Title: Nuclear protein AMMECR1 (Ammecr1), Mus musculus

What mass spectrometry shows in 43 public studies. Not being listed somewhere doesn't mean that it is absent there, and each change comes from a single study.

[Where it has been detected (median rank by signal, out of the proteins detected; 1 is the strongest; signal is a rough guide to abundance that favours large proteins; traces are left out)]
  mini-oocytes | #1000 of 6000 (1 study)
  small intestine | #2300 of 6900 (1 study)
  ovary | #2700 of 7900 (1 study)
  granulosa cells | #1800 of 3200 (1 study)
  spleen | #3100 of 8100 (5 studies, 1300 to 5700)
  paw skin | #3000 of 6900 (2 studies, 2700 to 3200)
  muscle stem cells | #3100 of 6900 (1 study)
  C2C12 myotubes | #2900 of 5300 (2 studies, 2100 to 3700)
  E0771 cells | #3400 of 6000 (1 study)
  C2C12 cells | #3800 of 7200 (1 study)
  spermatocytes | #3900 of 7000 (1 study)
  large intestine | #4000 of 7300 (1 study)
  embryonic fibroblasts | #4300 of 8000 (6 studies, 2500 to 5700)
  CD8+ T cells | #4100 of 6900 (2 studies, 3900 to 4400)
  anterior presomitic mesoderm | #4400 of 7800 (1 study)
  somites | #4500 of 7800 (1 study)
  lung | #4700 of 7900 (1 study)
  bone marrow | #4700 of 7600 (2 studies, 3200 to 6100)
  cardiac outflow tract | #4300 of 6200 (1 study)
  CD4+ T cells | #4700 of 7500 (2 studies, 4700 to 4800)
  thymus | #5000 of 8000 (1 study)
  embryonic stem cells | #4900 of 7200 (1 study)
  testis | #5500 of 8900 (2 studies, 5000 to 6000)
  spermatogonia | #5000 of 7300 (1 study)
  posterior presomitic mesoderm | #5100 of 7400 (1 study)

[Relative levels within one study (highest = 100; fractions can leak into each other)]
  paw skin 100

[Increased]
  activated vs naive — primary B cells from mouse lymph nodes — 3.1× (n=3)
  LPS and IL-4 (24 h) vs naive — CD19+ B cells sorted from lymph nodes of adult C57BL/6 mice — 2.7× (n=3)
  TLR9 ligand added vs none, in wild-type B cells stimulated with anti-IgM and anti-CD40 — splenic CD23+ B cells from mice, purified and stimulated in vitro — 1.4× (n=4)
  anti-CD40 + IL-4 (40 h) vs naive — B cells purified from lymph nodes of adult C57BL/6 mice — 2.7× (n=3)
  anti-IgM (40 h) vs naive — B cells purified from lymph nodes of adult C57BL/6 mice — 2.2× (n=3)
  anti-IgM + anti-CD40 (40 h) vs naive — B cells purified from lymph nodes of adult C57BL/6 mice — 2.5× (n=3)
  anti-IgM + anti-CD40 + IL-4 (40 h) vs naive — B cells purified from lymph nodes of adult C57BL/6 mice — 3.6× (n=3)
  anti-IgM + IL-4 (40 h) vs naive — B cells purified from lymph nodes of adult C57BL/6 mice — 3.9× (n=3)
  CD3/CD28 stimulation for 48 h vs not stimulated, Foxk1 knockout — CD8+ T cells from wild-type mice — 3.1× (n=4)
  postnatal day 5 vs day 2 — oocytes isolated from mouse ovaries — 2.1× (n=6)

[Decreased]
  MYCi361 vs untreated, both activated — primary B cells from mouse lymph nodes — 1.5× (n=3)
  anti-CD40 (40 h) vs naive — B cells purified from lymph nodes of adult C57BL/6 mice — quantified only in naive (n=3)
  CYLD-deficient vs wild-type, day 3 of reprogramming — mouse embryonic fibroblasts and early iPSC colonies during reprogramming with Yamanaka factors — 1.6× (n=3)
  CYLD-deficient vs wild-type, day 4 of reprogramming — mouse embryonic fibroblasts and early iPSC colonies during reprogramming with Yamanaka factors — 2.2× (n=3)
  low arginine vs normal arginine medium, both with GCN2iB — mouse MBEC4 brain microvascular endothelial cells — 1.6× (n=3)
  postnatal day 15 vs day 10 — oocytes isolated from mouse ovaries — 10× (n=6)
  zygotene vs leptotene spermatocytes — sorted male germ cells from mouse testis — 2.6× (n=3)
  4 weeks vs 1 week of age — spleen of C57BL/6J mice — 2.7× (n=10)
  IRE1 knockout vs wild type — murine T cells — 1.7× (n=3)

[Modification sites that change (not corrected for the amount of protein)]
  S16 phosphorylation (Q9JHT5): EPO vs untreated, wild-type JAK2 — mouse Ba/F3 pro-B cells expressing JAK2 — quantified only in WT untreated (n=4)